**Saccharomyces cerevisiae HXT4 Low-affinity glucose transporter HXT4**

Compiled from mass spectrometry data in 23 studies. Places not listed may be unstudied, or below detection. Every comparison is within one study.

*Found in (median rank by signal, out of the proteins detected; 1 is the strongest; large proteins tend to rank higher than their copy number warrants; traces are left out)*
  cultured cells — rank 1600 of 3700 (14 studies, middle half 1200 to 2000)

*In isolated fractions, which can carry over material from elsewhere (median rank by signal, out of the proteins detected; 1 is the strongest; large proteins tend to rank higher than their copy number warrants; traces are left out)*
  cultured cells, vacuolar membrane — rank 360 of 2600 (1 study)
  cultured cells, mitochondria — rank 560 of 3500 (2 studies, 300 to 810)
  cultured cells, chromatin — rank 930 of 4300 (2 studies, 720 to 1100)
  cultured cells, insoluble fraction — rank 950 of 3300 (1 study)

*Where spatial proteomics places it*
  plasma membrane — yeast cells

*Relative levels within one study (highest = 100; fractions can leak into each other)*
  fractions of cultured cells: 6,000 g pellet 100, 12,000 g pellet 81, 3,000 g pellet 80, 1,000 g pellet 73, down to 24,000 g pellet 17

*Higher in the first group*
  nitrogen limitation (C/N 30) vs carbon limitation [Saccharomyces cerevisiae chemostat cultures at dilution rate 0.2 per hour]: 2.1-fold (n=2)
  nitrogen limitation (C/N 50) vs carbon limitation [Saccharomyces cerevisiae chemostat cultures at dilution rate 0.2 per hour]: 5.9-fold (n=2)
  nitrogen limitation (C/N 115) vs carbon limitation [Saccharomyces cerevisiae chemostat cultures at dilution rate 0.2 per hour]: 5-fold (n=2)
  42 °C for 30 min vs 25 °C, control strain [Saccharomyces cerevisiae anchor-away strain cells]: 1.9-fold (n=3)

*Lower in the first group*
  Zeocin vs untreated, in wild-type cells [chromatin fraction of alpha-factor G1-arrested Saccharomyces cerevisiae cells]: 1.5-fold (n=3)
  Zeocin vs untreated, in wild-type cells [whole-cell extract of alpha-factor G1-arrested Saccharomyces cerevisiae cells]: 1.9-fold (n=3)
  Zeocin vs untreated, in arp8 deletion cells [whole-cell extract of alpha-factor G1-arrested Saccharomyces cerevisiae cells]: 1.8-fold (n=3)
  37 °C for 60 min vs 25 °C, Hsf1-depleted Msn2/4-deleted cells [Saccharomyces cerevisiae cells]: 2.2-fold (n=3)
  Hsf1 depletion with Msn2/Msn4 deletion vs wild type, at 37 °C for 60 min [Saccharomyces cerevisiae cells]: 3.3-fold (n=3)
  Hsf1 depletion with Msn2/Msn4 deletion vs control strain, at 37 °C for 30 min [Saccharomyces cerevisiae anchor-away strain cells]: 2.3-fold (n=3)
  Hsf1 depletion with Msn2/Msn4 deletion vs control strain, at 42 °C for 30 min [Saccharomyces cerevisiae anchor-away strain cells]: 1.9-fold (n=3)
  desiccated and rehydrated soluble fraction vs total lysate [clarified lysate of Saccharomyces cerevisiae BY4742 cells from log-phase culture]: 4-fold (n=3)
  8 mM DTT (2 h) vs untreated [whole-cell homogenate of Saccharomyces cerevisiae (strain SSY122) cells grown in SCD medium]: 3.2-fold (n=3)
  2 ug/ml tunicamycin (3 h) vs untreated [whole-cell homogenate of Saccharomyces cerevisiae (strain SSY122) cells grown in SCD medium]: 3.2-fold (n=3)
  oleate vs glucose as carbon source [whole cells of Saccharomyces cerevisiae strain BY4741]: quantified only in glucose (n=4)
  glucose starvation in SC medium for 20 h vs exponential growth in glucose medium [haploid Saccharomyces cerevisiae cells grown in SCD medium]: 2.6-fold (n=4)